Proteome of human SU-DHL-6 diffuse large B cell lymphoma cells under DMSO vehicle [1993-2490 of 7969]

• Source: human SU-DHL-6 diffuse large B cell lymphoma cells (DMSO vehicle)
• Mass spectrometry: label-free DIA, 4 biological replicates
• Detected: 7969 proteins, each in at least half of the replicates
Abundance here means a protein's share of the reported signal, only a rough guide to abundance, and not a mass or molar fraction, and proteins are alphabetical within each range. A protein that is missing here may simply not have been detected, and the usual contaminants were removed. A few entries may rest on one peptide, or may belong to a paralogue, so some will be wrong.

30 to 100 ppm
AARSD1; ABCC5; ABCD3; ABRACL; ACSF2; ACSF3; ACSS1; ADISSP; ADPGK; AK3; AKAP12; AKT2/AKT1; ALDH6A1; ANKH; AP1S1; AP3D1; AP3M1/AP3M2; APOBEC3B; APOL3.
APPL1; AQR; ARF6; ARFGAP2; ARHGEF1; ARID3A; ASCC1; ASH2L; ATP13A1; ATP5MF; ATP6V1H; BABAM1; BCAS2; BICD2; BOLA2; C19orf53; C1GALT1; CAMK2G; CARD19.
CCDC50; CCDC51; CD2AP; CDAN1; CDC123; CDC20; CDC23; CDK4; CDK9; CEP350; CETN2; CFAP298; CGGBP1; CHAF1B; CHID1; CHMP1B; CHMP2A; CHRAC1; CKAP4.
CLPB; CLPP; CLPX; CMAS; CNPY3; COA7; COG6; COPE; COPZ1; CORO7; COX5B; CROT; CSTF2T/CSTF2; CSTF3; CTDSPL2; CTPS2; CTSS; CUL3; CUL4A.
CWC27; CYBC1; CZIB; DAD1; DAP3; DCAF7; DCP1A; DDB2; DDI2; DDRGK1; DDX10; DDX3Y; DERA; DERPC; DFFA; DGCR8; DHX38; DHX57; DNAJA3.
DNAJC2; DNAJC5; DOK3; DRAP1; DRG2; DUX3/DUX4L9/DUX4; DUX4L9/DUX4; ECI2; EDC3; EED; EHD4; EIF1AD; EIF2AK2; EIF2B4; EIF2B5; ELF1; ELL; ELP3; ELP6.
EML4; EPG5; ERGIC2; ERMP1; EXOSC10; EXOSC2; EXOSC7; FAHD1; FAIM; FDX1; FECH; FIG4; FIP1L1; FOXK1/FOXK2; FTL; FXR2; GAPVD1; GAS7; GBP1.
GGH; GHITM; GINS3; GINS4; GMPPB; GNAI3; GNL1; GPATCH11; GPX1; GPX4; GRIPAP1; GRWD1; GTF2E1; GTF2F1; GUK1; GYS1; HAUS2; HBS1L; HCCS.
HDAC2; HDDC2; HDHD3; HECTD4; HLA-DRB1; HLTF; HM13; HS2ST1; HSD17B12; IARS2; IDI1; IFITM2/IFITM1/IFITM3; IGSF8; IMP4; INCENP; INPP5D; INTS13; IPO11; IRAK4.
IRF2BP2; IRF3; IRGQ; ISOC1; ITGB1; IWS1; JPT2; KDM1A; KEAP1; KGD4; KIF15; KIF2C; KIF4A; KIFC1; KNTC1; KPNA3; KPNA4; KRR1; KTI12.
LAMTOR3; LARP7; LARS1; LETM1; LGALS9; LIN7C/LIN7A; LPAR5; LRP10; LRRC57; LSS; LTV1; MACF1; MAGED2; MAP1S; MAP4K4/MINK1/TNIK; MAPK14/MAPK8/MAPK13/…; MCU; MED18; MFF.
MICOS10; MMS19; MPHOSPH10; MPP1; MPZL1; MRM1; MRM3; MRPL13; MRPL14; MRPL22; MRPL30; MRPL34; MRPL43; MRPL47; MRPL58; MRPL9; MRPS11; MRPS14; MRPS15.
MRPS16; MRPS18A; MRPS2; MRPS27; MRPS28; MRPS30; MRPS33; MRPS5; MRPS7; MSI2/MSI1; MSL2; MT-CO3; MTA1; MTPAP; MTR; MTRR; MYG1; NAPG; NAPRT.
NCLN; NDC80; NDRG3; NDUFA2; NDUFA4; NDUFA8; NDUFB3; NDUFB5; NDUFC2; NDUFS3; NDUFS6; NECAP2; NELFCD; NEMP1; NFS1; NIBAN3; NKRF; NMD3; NOC2L.
NOC3L; NOL10; NOL7; NOMO1/NOMO3/NOMO2; NOP16; NOP53; NPLOC4; NR2C2AP; NRGN; NSDHL; NUB1; NUDT11/NUDT4B/NUDT4/…; NUFIP2; NUP133; NUP160; NUP214; NUP43; NUP58; OSGEP.
OTUD6B; PACSIN3; PAG1; PALS2; PAM16; PARN; PAXBP1; PBXIP1; PCM1; PCYOX1; PDCD11; PDCD6; PDLIM7; PDPR; PEX14; PGLS; PGRMC1; PHAX; PIK3CA.
PIK3CD; PIK3R1; PIN4; PINX1; PITHD1; PLCG2; PLD4; PLK1; PMVK; POGZ; POLA1; POLA2; POLE; POLR1B; POLR1F; POLR1G; POLR2F; POLR2K; POR.
POU2F1; PPAN; PPID; PPP1R10; PPP1R12A; PPP1R8; PPP2R5D/PPP2R5C; PRKCI; PRP4K; PRPF38A; PTCD3; PTP4A1/PTP4A2; PTPRF/PTPRS/PTPRD; PUM3; PWP2; PXK; PYCARD; PYCR1; PYGB.
RAB13; RAB27A; RAB3GAP2; RAB5A; RAB5B; RALBP1; RANBP3; RASAL3; RBBP5; RBM10; RBM15; RBM34; RCC1L; RCN1; RELA; RHEB; RIDA; RIOK1; RNF2.
RNF213; RNMT; RP2; RPP30; RPRD2; RPS6KA3; RRP15; RTF1; RTF2; S100A13; SAAL1; SART1; SCAF11; SCAMP1; SCML2; SCRIB; SDCBP; SEC11A; SEC23IP.
SEH1L; SEL1L; SETD3; SETD7; SH3GL1; SH3KBP1; SIN3A; SLC19A1; SLC25A10; SLC25A13; SLC25A22/SLC25A18; SLC25A24; SLC30A7; SLC38A5; SLC39A14; SLC4A7; SLFN11; SLK; SMAD1/SMAD5.
SMAP2; SMARCD2; SMCHD1; SMYD5; SNTB2; SORBS1; SORD; SPAG5; SPR; SPTY2D1; SRPK1/SRPK2; STAMBP; STEEP1; STK26; STK39; STRN; STT3B; STX3; STX6.
STXBP6; SURF4; SWAP70; SYAP1; SYNRG; SYVN1; TAB1; TBC1D5; TBCE; TCF25; TELO2; TESK1; TFIP11; THEM6; THOC1; THOC6; THOP1; TIA1; TIGAR.
TIMM21; TLE4/TLE1/TLE2; TM7SF2; TM9SF2; TMEM167A; TMEM97; TNPO2; TOR1AIP1; TOR1AIP2; TOR1B; TP53INP2; TP53RK; TPX2; TRAF3IP2; TRAPPC3; TRIP13; TRMT10C; TRMT61A; TRNT1.
TRUB1; TSC2; TTYH3; TUBB3; UBA3; UBA5; UBE2H; UBE4A; UFD1; UFL1; USP10; USP9X/USP9Y; UTP14A; UTP3; UXS1; VAMP5; VAMP7; VPS18; VPS53.
VTI1A; WASF1; WASHC5; WDHD1; WDR33; WNK1/WNK2; XPC; XRCC1; XRCC4; XXYLT1; YBX3; YEATS2; ZC3H11A/ZC3H11C; ZC3H18; ZC3H7A; ZDHHC20; ZFYVE16; ZGPAT; ZNF22.
ZNF362/ZNF384; ZNF598; ZNF622; ZNRF2.